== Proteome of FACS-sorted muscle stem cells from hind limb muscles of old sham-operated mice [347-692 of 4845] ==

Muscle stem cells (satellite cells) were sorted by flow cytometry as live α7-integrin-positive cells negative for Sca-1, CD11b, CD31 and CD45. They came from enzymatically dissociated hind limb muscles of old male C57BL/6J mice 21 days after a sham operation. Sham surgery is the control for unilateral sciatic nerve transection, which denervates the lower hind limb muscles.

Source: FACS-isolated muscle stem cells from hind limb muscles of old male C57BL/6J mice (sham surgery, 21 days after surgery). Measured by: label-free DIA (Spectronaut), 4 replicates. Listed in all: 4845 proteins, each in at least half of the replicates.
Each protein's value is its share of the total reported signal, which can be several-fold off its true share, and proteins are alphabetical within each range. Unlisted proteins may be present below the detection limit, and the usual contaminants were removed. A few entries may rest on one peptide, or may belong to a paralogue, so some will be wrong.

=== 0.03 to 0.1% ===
* Acaa2 3-ketoacyl-CoA thiolase, mitochondrial [Q8BWT1]
* Acadm Medium-chain specific acyl-CoA dehydrogenase, mitochondrial [P45952]
* Acat2 Acetyl-CoA acetyltransferase, cytosolic [Q8CAY6]
* Adam10 Disintegrin and metalloproteinase domain-containing protein 10 [O35598]
* Adh5 Alcohol dehydrogenase class-3 [P28474]
* Ak3 GTP:AMP phosphotransferase AK3, mitochondrial [Q9WTP7]
* Aldh1a1 Aldehyde dehydrogenase 1A1 [P24549]
* Anp32a Acidic leucine-rich nuclear phosphoprotein 32 family member A [O35381]
* Anp32b Acidic leucine-rich nuclear phosphoprotein 32 family member B [Q9EST5]
* Anxa1 Annexin A1 [P10107]
* Anxa11 Annexin A11 [P97384]
* Anxa3 Annexin A3 [O35639]
* Anxa4 Annexin A4 [P97429]
* Apmap Adipocyte plasma membrane-associated protein [Q9D7N9]
* Arf5 ADP-ribosylation factor 5 [P84084]
* Arpc3 Actin-related protein 2/3 complex subunit 3 [Q9JM76]
* Arpc4 Actin-related protein 2/3 complex subunit 4 [P59999]
* Atic Bifunctional purine biosynthesis protein ATIC [Q9CWJ9]
* Atp2b4 Plasma membrane calcium-transporting ATPase 4 [Q6Q477]
* Atp5f1d ATP synthase F(1) complex subunit delta, mitochondrial [Q9D3D9]
* Atp5if1 ATPase inhibitor, mitochondrial [O35143]
* Atp5mf ATP synthase F(0) complex subunit f, mitochondrial [P56135]
* Atp5pf ATP synthase peripheral stalk subunit F6, mitochondrial [P97450]
* Calu Calumenin [O35887]
* Cap1 Adenylyl cyclase-associated protein 1 [P40124]
* Capg Macrophage-capping protein [P24452]
* Capza1 F-actin-capping protein subunit alpha-1 [P47753]
* Capzb F-actin-capping protein subunit beta [P47757]
* Cbr1 Carbonyl reductase [NADPH] 1 [P48758]
* Cbx1 Chromobox protein homolog 1 [P83917]
* Cbx3 Chromobox protein homolog 3 [P23198]
* Cct8 T-complex protein 1 subunit theta [P42932]
* Cd34 Hematopoietic progenitor cell antigen CD34 [Q64314]
* Cd47 Leukocyte surface antigen CD47 [Q61735]
* Cdc42 Cell division control protein 42 homolog [P60766]
* Cdh13 Cadherin-13 [Q9WTR5]
* Cenpv Centromere protein V [Q9CXS4]
* Chchd3 MICOS complex subunit Mic19 [Q9CRB9]
* Ckb Creatine kinase B-type [Q04447]
* Ckmt2 Creatine kinase S-type, mitochondrial [Q6P8J7]
* Copg2 Coatomer subunit gamma-2 [Q9QXK3]
* Cox6b1 Cytochrome c oxidase subunit 6B1 [P56391]
* Ctbp2 C-terminal-binding protein 2 [P56546]
* Ctsd Cathepsin D [P18242]
* Cyb5a Cytochrome b5 [P56395]
* Cyc1 Cytochrome c1, heme protein, mitochondrial [Q9D0M3]
* Ddah2 Putative hydrolase DDAH2 [Q99LD8]
* Ddost Dolichyl-diphosphooligosaccharide--protein glycosyltransferase 48 kDa subunit [O54734]
* Ddx17 Probable ATP-dependent RNA helicase DDX17 [Q501J6]
* Dedd2 DNA-binding death effector domain-containing protein 2 [Q8QZV0]
* Dek Protein DEK [Q7TNV0]
* Dlst Dihydrolipoyllysine-residue succinyltransferase component of 2-oxoglutarate dehydrogenase complex, mitochondrial [Q9D2G2]
* Dmd Dystrophin [P11531]
* Dpysl3 Dihydropyrimidinase-related protein 3 [Q62188]
* Dstn Destrin [Q9R0P5]
* Dync1h1 Cytoplasmic dynein 1 heavy chain 1 [Q9JHU4]
* Echs1 Enoyl-CoA hydratase, mitochondrial [Q8BH95]
* Eci1 Enoyl-CoA delta isomerase 1, mitochondrial [P42125]
* Eea1 Early endosome antigen 1 [Q8BL66]
* Eef1d Elongation factor 1-delta [P57776]
* Efhd2 EF-hand domain-containing protein D2 [Q9D8Y0]
* Eif4h Eukaryotic translation initiation factor 4H [Q9WUK2]
* Eif5a Eukaryotic translation initiation factor 5A-1 [P63242]
* Elavl1 ELAV-like protein 1 [P70372]
* Eno2 Gamma-enolase [P17183]
* Epb41l2 Band 4.1-like protein 2 [O70318]
* Esd S-formylglutathione hydrolase [Q9R0P3]
* Fau Ubiquitin-like FUBI-ribosomal protein eS30 fusion protein [P62862]
* Fbl rRNA 2'-O-methyltransferase fibrillarin [P35550]
* Fh Fumarate hydratase, mitochondrial [P97807]
* Fkbp1a Peptidyl-prolyl cis-trans isomerase FKBP1A [P26883]
* Fkbp5 Peptidyl-prolyl cis-trans isomerase FKBP5 [Q64378]
* Ftl1 Ferritin light chain 1 [P29391]
* Gatd3 Glutamine amidotransferase-like class 1 domain-containing protein 3, mitochondrial [Q9D172]
* Glo1 Lactoylglutathione lyase [Q9CPU0]
* Gna11 Guanine nucleotide-binding protein subunit alpha-11 [P21278]
* Gnai2 Guanine nucleotide-binding protein G(i) subunit alpha-2 [P08752]
* Gnas Guanine nucleotide-binding protein G(s) subunit alpha isoforms short [P63094]
* Gnb2 Guanine nucleotide-binding protein G(I)/G(S)/G(T) subunit beta-2 [P62880]
* Got1 Aspartate aminotransferase, cytoplasmic [P05201]
* Gpd1l Glycerol-3-phosphate dehydrogenase 1-like protein [Q3ULJ0]
* Gpi Glucose-6-phosphate isomerase [P06745]
* Grn Progranulin [P28798]
* Gsta4 Glutathione S-transferase A4 [P24472]
* Gsto1 Glutathione S-transferase omega-1 [O09131]
* Hadh Hydroxyacyl-coenzyme A dehydrogenase, mitochondrial [Q61425]
* Hibadh 3-hydroxyisobutyrate dehydrogenase, mitochondrial [Q99L13]
* Hk1 Hexokinase-1 [P17710]
* Hmga1 High mobility group protein HMG-I/HMG-Y [P17095]
* Hmgn1 Non-histone chromosomal protein HMG-14 [P18608]
* Hmgn2 Non-histone chromosomal protein HMG-17 [P09602]
* Hnrnpa0 Heterogeneous nuclear ribonucleoprotein A0 [Q9CX86]
* Hnrnpdl Heterogeneous nuclear ribonucleoprotein D-like [Q9Z130]
* Hnrnph1 Heterogeneous nuclear ribonucleoprotein H [O35737]
* Hnrnpl Heterogeneous nuclear ribonucleoprotein L [Q8R081]
* Hp1bp3 Heterochromatin protein 1-binding protein 3 [Q3TEA8]
* Hsp90aa1 Heat shock protein HSP 90-alpha [P07901]
* Idh2 Isocitrate dehydrogenase [NADP], mitochondrial [P54071]
* Iigp1 Interferon-inducible GTPase 1 [Q9QZ85]
* Ilf2 Interleukin enhancer-binding factor 2 [Q9CXY6]
* Ilf3 Interleukin enhancer-binding factor 3 [Q9Z1X4]
* Ilk Scaffold protein ILK [O55222]
* Immt MICOS complex subunit Mic60 [Q8CAQ8]
* Impa1 Inositol monophosphatase 1 [O55023]
* Impa2 Inositol monophosphatase 2 [Q91UZ5]
* Itga1 Integrin alpha-1 [Q3V3R4]
* Itga7 Integrin alpha-7 [Q61738]
* Lamp2 Lysosome-associated membrane glycoprotein 2 [P17047]
* Lbr Delta(14)-sterol reductase LBR [Q3U9G9]
* Lims1 LIM and senescent cell antigen-like-containing domain protein 1 [Q99JW4]
* Lta4h Leukotriene A-4 hydrolase [P24527]
* Maob Amine oxidase [flavin-containing] B [Q8BW75]
* Map2 Microtubule-associated protein 2 [P20357]
* Map2k3 Dual specificity mitogen-activated protein kinase kinase 3 [O09110]
* Mapk1 Mitogen-activated protein kinase 1 [P63085]
* Mapk3 Mitogen-activated protein kinase 3 [Q63844]
* Mapre1 Microtubule-associated protein RP/EB family member 1 [Q61166]
* Matr3 Matrin-3 [Q8K310]
* Mtarc2 Mitochondrial amidoxime reducing component 2 [Q922Q1]
* Myl10 Myosin regulatory light chain 10 [Q62082]
* Ndufa10 NADH dehydrogenase [ubiquinone] 1 alpha subcomplex subunit 10, mitochondrial [Q99LC3]
* Ndufa4 Cytochrome c oxidase subunit NDUFA4 [Q62425]
* Ndufa4l2 NADH dehydrogenase [ubiquinone] 1 alpha subcomplex subunit 4-like 2 [Q4FZG9]
* Ndufb5 NADH dehydrogenase [ubiquinone] 1 beta subcomplex subunit 5, mitochondrial [Q9CQH3]
* Ndufs1 NADH-ubiquinone oxidoreductase 75 kDa subunit, mitochondrial [Q91VD9]
* Ndufv1 NADH dehydrogenase [ubiquinone] flavoprotein 1, mitochondrial [Q91YT0]
* Nfib Nuclear factor 1 B-type [P97863]
* Niban1 Protein Niban 1 [Q3UW53]
* Nme2 Nucleoside diphosphate kinase B [Q01768]
* Nop56 Nucleolar protein 56 [Q9D6Z1]
* Nucb1 Nucleobindin-1 [Q02819]
* Ogdh 2-oxoglutarate dehydrogenase complex component E1 [Q60597]
* Oxct1 Succinyl-CoA:3-ketoacid coenzyme A transferase 1, mitochondrial [Q9D0K2]
* P01864 Ig gamma-2A chain C region secreted form
* Pa2g4 Proliferation-associated protein 2G4 [P50580]
* Pabpc1 Polyadenylate-binding protein 1 [P29341]
* Palm3 Paralemmin-3 [A2TJV2]
* Parva Alpha-parvin [Q9EPC1]
* Pck2 Phosphoenolpyruvate carboxykinase [GTP], mitochondrial [Q8BH04]
* Pdia4 Protein disulfide-isomerase A4 [P08003]
* Pdia6 Protein disulfide-isomerase A6 [Q922R8]
* Pdlim1 PDZ and LIM domain protein 1 [O70400]
* Pfn1 Profilin-1 [P62962]
* Pgam2 Phosphoglycerate mutase 2 [O70250]
* Pgls 6-phosphogluconolactonase [Q9CQ60]
* Pgm2 Phosphopentomutase [Q7TSV4]
* Phb1 Prohibitin 1 [P67778]
* Phb2 Prohibitin-2 [O35129]
* Pmpcb Mitochondrial-processing peptidase subunit beta [Q9CXT8]
* Por NADPH--cytochrome P450 reductase [P37040]
* Ppp1ca Serine/threonine-protein phosphatase PP1-alpha catalytic subunit [P62137]
* Ppp2ca Serine/threonine-protein phosphatase 2A catalytic subunit alpha isoform [P63330]
* Prdx3 Thioredoxin-dependent peroxide reductase, mitochondrial [P20108]
* Prkacb cAMP-dependent protein kinase catalytic subunit beta [P68181]
* Prkar1a cAMP-dependent protein kinase type I-alpha regulatory subunit [Q9DBC7]
* Prkcsh Glucosidase 2 subunit beta [O08795]
* Psma4 Proteasome subunit alpha type-4 [Q9R1P0]
* Psma7 Proteasome subunit alpha type-7 [Q9Z2U0]
* Psmb6 Proteasome subunit beta type-6 [Q60692]
* Psmd13 26S proteasome non-ATPase regulatory subunit 13 [Q9WVJ2]
* Ptbp1 Polypyrimidine tract-binding protein 1 [P17225]
* Ptges3 Prostaglandin E synthase 3 [Q9R0Q7]
* Pygm Glycogen phosphorylase, muscle form [Q9WUB3]
* Rab11b Ras-related protein Rab-11B [P46638]
* Rab5a Ras-related protein Rab-5A [Q9CQD1]
* Rack1 Small ribosomal subunit protein RACK1 [P68040]
* Ralb Ras-related protein Ral-B [Q9JIW9]
* Raly RNA-binding protein Raly [Q64012]
* Rbbp9 Serine hydrolase RBBP9 [O88851]
* Rcc1 Regulator of chromosome condensation [Q8VE37]
* Rcc2 Protein RCC2 [Q8BK67]
* Rhoa Transforming protein RhoA [Q9QUI0]
* Ripk4 Receptor-interacting serine/threonine-protein kinase 4 [Q9ERK0]
* Rnh1 Ribonuclease inhibitor [Q91VI7]
* Rpl10 Large ribosomal subunit protein uL16 [Q6ZWV3]
* Rpl10a Large ribosomal subunit protein uL1 [P53026]
* Rpl13 Large ribosomal subunit protein eL13 [P47963]
* Rpl13a Large ribosomal subunit protein uL13 [P19253]
* Rpl14 Large ribosomal subunit protein eL14 [Q9CR57]
* Rpl17 Large ribosomal subunit protein uL22 [Q9CPR4]
* Rpl18 Large ribosomal subunit protein eL18 [P35980]
* Rpl19 Large ribosomal subunit protein eL19 [P84099]
* Rpl23 Large ribosomal subunit protein uL14 [P62830]
* Rpl23a Large ribosomal subunit protein uL23 [P62751]
* Rpl24 Large ribosomal subunit protein eL24 [Q8BP67]
* Rpl27a Large ribosomal subunit protein uL15 [P14115]
* Rpl28 Large ribosomal subunit protein eL28 [P41105]
* Rpl3 Large ribosomal subunit protein uL3 [P27659]
* Rpl31 Large ribosomal subunit protein eL31 [P62900]
* Rpl35 Large ribosomal subunit protein uL29 [Q6ZWV7]
* Rpl35a Large ribosomal subunit protein eL33 [O55142]
* Rpl4 Large ribosomal subunit protein uL4 [Q9D8E6]
* Rpl5 Large ribosomal subunit protein uL18 [P47962]
* Rpl6 Large ribosomal subunit protein eL6 [P47911]
* Rpl7 Large ribosomal subunit protein uL30 [P14148]
* Rpl9 Large ribosomal subunit protein uL6 [P51410]
* Rplp1 Large ribosomal subunit protein P1 [P47955]
* Rps11 Small ribosomal subunit protein uS17 [P62281]
* Rps12 Small ribosomal subunit protein eS12 [P63323]
* Rps19 Small ribosomal subunit protein eS19 [Q9CZX8]
* Rps2 Small ribosomal subunit protein uS5 [P25444]
* Rps20 Small ribosomal subunit protein uS10 [P60867]
* Rps27 Small ribosomal subunit protein eS27 [Q6ZWU9]
* Rps5 Small ribosomal subunit protein uS7 [P97461]
* Rps7 Small ribosomal subunit protein eS7 [P62082]
* Rras Ras-related protein R-Ras [P10833]
* Rtn4 Reticulon-4 [Q99P72]
* Ruvbl2 RuvB-like 2 [Q9WTM5]
* S100a13 Protein S100-A13 [P97352]
* Sae1 SUMO-activating enzyme subunit 1 [Q9R1T2]
* Safb2 Scaffold attachment factor B2 [Q80YR5]
* Sar1b Small COPII coat GTPase SAR1B [Q9CQC9]
* Sdhb Succinate dehydrogenase [ubiquinone] iron-sulfur subunit, mitochondrial [Q9CQA3]
* Septin11 Septin-11 [Q8C1B7]
* Septin8 Septin-8 [Q8CHH9]
* Septin9 Septin-9 [Q80UG5]
* Serpinh1 Serpin H1 [P19324]
* Sf3b3 Splicing factor 3B subunit 3 [Q921M3]
* Sgcd Delta-sarcoglycan [P82347]
* Sh3bgrl Adapter Sh3bgrl [Q9JJU8]
* Snrpd2 Small nuclear ribonucleoprotein Sm D2 [P62317]
* Snrpd3 Small nuclear ribonucleoprotein Sm D3 [P62320]
* Sod2 Superoxide dismutase [Mn], mitochondrial [P09671]
* Speg Striated muscle-specific serine/threonine-protein kinase [Q62407]
* Ssb Lupus La protein homolog [P32067]
* Ssr1 Translocon-associated protein subunit alpha [Q9CY50]
* Steap4 Metalloreductase STEAP4 [Q923B6]
* Stip1 Stress-induced-phosphoprotein 1 [Q60864]
* Sub1 Activated RNA polymerase II transcriptional coactivator p15 [P11031]
* Suclg1 Succinate--CoA ligase [ADP/GDP-forming] subunit alpha, mitochondrial [Q9WUM5]
* Sun2 SUN domain-containing protein 2 [Q8BJS4]
* Syncrip Heterogeneous nuclear ribonucleoprotein Q [Q7TMK9]
* Tceal3 Transcription elongation factor A protein-like 3 [Q8R0A5]
* Tecr Very-long-chain enoyl-CoA reductase [Q9CY27]
* Tmem109 Voltage-gated monoatomic cation channel TMEM109 [Q3UBX0]
* Tmem43 Transmembrane protein 43 [Q9DBS1]
* Top1 DNA topoisomerase 1 [Q04750]
* Trim28 Transcription intermediary factor 1-beta [Q62318]
* Tufm Elongation factor Tu, mitochondrial [Q8BFR5]
* Uba1 Ubiquitin-like modifier-activating enzyme 1 [Q02053]
* Ube2i SUMO-conjugating enzyme UBC9 [P63280]
* Ube2v2 Ubiquitin-conjugating enzyme E2 variant 2 [Q9D2M8]
* Uqcrb Cytochrome b-c1 complex subunit 7 [Q9D855]
* Uqcrc1 Cytochrome b-c1 complex subunit 1, mitochondrial [Q9CZ13]
* Usp5 Ubiquitin carboxyl-terminal hydrolase 5 [P56399]
* Vapb Vesicle-associated membrane protein-associated protein B [Q9QY76]
* Vdac3 Non-selective voltage-gated ion channel VDAC3 [Q60931]
* Yipf5 Protein YIPF5 [Q9EQQ2]
* Ywhab 14-3-3 protein beta/alpha [Q9CQV8]

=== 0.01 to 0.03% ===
* Acadvl Very long-chain specific acyl-CoA dehydrogenase, mitochondrial [P50544]
* Acsf2 Medium-chain acyl-CoA ligase ACSF2, mitochondrial [Q8VCW8]
* Actl6a Actin-like protein 6A [Q9Z2N8]
* Actr2 Actin-related protein 2 [P61161]
* Aimp1 Aminoacyl tRNA synthase complex-interacting multifunctional protein 1 [P31230]
* Aldh3a2 Aldehyde dehydrogenase family 3 member A2 [P47740]
* Aldh4a1 Delta-1-pyrroline-5-carboxylate dehydrogenase, mitochondrial [Q8CHT0]
* Anxa7 Annexin A7 [Q07076]
* Ap2a2 AP-2 complex subunit alpha-2 [P17427]
* Ap2m1 AP-2 complex subunit mu [P84091]
* Api5 Apoptosis inhibitor 5 [O35841]
* Atox1 Copper transport protein ATOX1 [O08997]
* Atp1a1 Sodium/potassium-transporting ATPase subunit alpha-1 [Q8VDN2]
* Atp5mk ATP synthase F(0) complex subunit k, mitochondrial [Q78IK2]
* Atp5pb ATP synthase peripheral stalk subunit b, mitochondrial [Q9CQQ7]
* Blvrb Flavin reductase (NADPH) [Q923D2]
* Bsg Basigin [P18572]
* Bub3 Mitotic checkpoint protein BUB3 [Q9WVA3]
* C1qbp Complement component 1 Q subcomponent-binding protein, mitochondrial [O35658]
* Cct3 T-complex protein 1 subunit gamma [P80318]
* Cd200 OX-2 membrane glycoprotein [O54901]
* Cept1 Choline/ethanolaminephosphotransferase 1 [Q8BGS7]
* Copa Coatomer subunit alpha [Q8CIE6]
* Ctsz Cathepsin Z [Q9WUU7]
* Cyb5b Cytochrome b5 type B [Q9CQX2]
* Eef1b Elongation factor 1-beta [O70251]
* Eif4g2 Eukaryotic translation initiation factor 4 gamma 2 [Q62448]
* Eno3 Beta-enolase [P21550]
* Ermp1 Endoplasmic reticulum metallopeptidase 1 [Q3UVK0]
* Etfa Electron transfer flavoprotein subunit alpha, mitochondrial [Q99LC5]
* Etfdh Electron transfer flavoprotein-ubiquinone oxidoreductase, mitochondrial [Q921G7]
* Fam162a Protein FAM162A [Q9D6U8]
* Fkbp2 Peptidyl-prolyl cis-trans isomerase FKBP2 [P45878]
* Fnbp1l Formin-binding protein 1-like [Q8K012]
* Gar1 H/ACA ribonucleoprotein complex subunit 1 [Q9CY66]
* Gdi1 Rab GDP dissociation inhibitor alpha [P50396]
* Hdac2 Histone deacetylase 2 [P70288]
* Hspa12a Heat shock 70 kDa protein 12A [Q8K0U4]
* Hspa1b/Hspa1a Heat shock 70 kDa protein 1B [P17879]
* Hspa2 Heat shock-related 70 kDa protein 2 [P17156]
* Iars1 Isoleucine--tRNA ligase, cytoplasmic [Q8BU30]
* Iars2 Isoleucine--tRNA ligase, mitochondrial [Q8BIJ6]
* Kras GTPase KRas [P32883]
* Letm1 Mitochondrial proton/calcium exchanger protein [Q9Z2I0]
* Maoa Amine oxidase [flavin-containing] A [Q64133]
* Mb Myoglobin [P04247]
* Mcam Cell surface glycoprotein MUC18 [Q8R2Y2]
* Mesd LRP chaperone MESD [Q9ERE7]
* Mpc1 Mitochondrial pyruvate carrier 1 [P63030]
* Mxra7 Matrix-remodeling-associated protein 7 [Q9CZH7]
* Naca Nascent polypeptide-associated complex subunit alpha, muscle-specific form [P70670]
* Napa Alpha-soluble NSF attachment protein [Q9DB05]
* Naxe NAD(P)H-hydrate epimerase [Q8K4Z3]
* Ndrg1 Protein NDRG1 [Q62433]
* Ndufa13 NADH dehydrogenase [ubiquinone] 1 alpha subcomplex subunit 13 [Q9ERS2]
* Nipsnap2 Protein NipSnap homolog 2 [O55126]
* Nudt21 Cleavage and polyadenylation specificity factor subunit 5 [Q9CQF3]
* Nutf2 Nuclear transport factor 2 [P61971]
* Pafah1b1 Platelet-activating factor acetylhydrolase IB subunit beta [P63005]
* Pc Pyruvate carboxylase, mitochondrial [Q05920]
* Pcca Propionyl-CoA carboxylase alpha chain, mitochondrial [Q91ZA3]
* Pea15 Astrocytic phosphoprotein PEA-15 [Q62048]
* Plec Plectin [Q9QXS1]
* Ppp1r14b Protein phosphatase 1 regulatory subunit 14B [Q62084]
* Ppp2r1a Serine/threonine-protein phosphatase 2A 65 kDa regulatory subunit A alpha isoform [Q76MZ3]
* Psma1 Proteasome subunit alpha type-1 [Q9R1P4]
* Psmd4 26S proteasome non-ATPase regulatory subunit 4 [O35226]
* Pura Transcriptional activator protein Pur-alpha [P42669]
* Qki KH domain-containing RNA-binding protein QKI [Q9QYS9]
* Rab1a Ras-related protein Rab-1A [P62821]
* Rab5c Ras-related protein Rab-5C [P35278]
* Rad23b UV excision repair protein RAD23 homolog B [P54728]
* Rims2 Regulating synaptic membrane exocytosis protein 2 [Q9EQZ7]
* Rpl21 Large ribosomal subunit protein eL21 [O09167]
* Rps23 Small ribosomal subunit protein uS12 [P62267]
* Rps8 Small ribosomal subunit protein eS8 [P62242]
* Rtn3 Reticulon-3 [Q9ES97]
* S100a4 Protein S100-A4 [P07091]
* Sdha Succinate dehydrogenase [ubiquinone] flavoprotein subunit, mitochondrial [Q8K2B3]
* Sf3b1 Splicing factor 3B subunit 1 [Q99NB9]
* Slc25a12 Electrogenic aspartate/glutamate antiporter SLC25A12, mitochondrial [Q8BH59]
* Sncg Gamma-synuclein [Q9Z0F7]
* Spr Sepiapterin reductase [Q64105]
* St13 Hsc70-interacting protein [Q99L47]
* Tgfb1i1 Transforming growth factor beta-1-induced transcript 1 protein [Q62219]
* Tgfbi Transforming growth factor-beta-induced protein ig-h3 [P82198]
* Tgm2 Protein-glutamine gamma-glutamyltransferase 2 [P21981]
* Thnsl2 Threonine synthase-like 2 [Q80W22]
* Thrap3 Thyroid hormone receptor-associated protein 3 [Q569Z6]
* Tln2 Talin-2 [Q71LX4]
* Tpd52l2 Tumor protein D54 [Q9CYZ2]
* Tsc1 Hamartin [Q9EP53]
* Tubb6 Tubulin beta-6 chain [Q922F4]
* U2surp U2 snRNP-associated SURP motif-containing protein [Q6NV83]
* Vapa Vesicle-associated membrane protein-associated protein A [Q9WV55]
* Znf131 Zinc finger protein 131 [Q8K3J5]
* Zyx Zyxin [Q62523]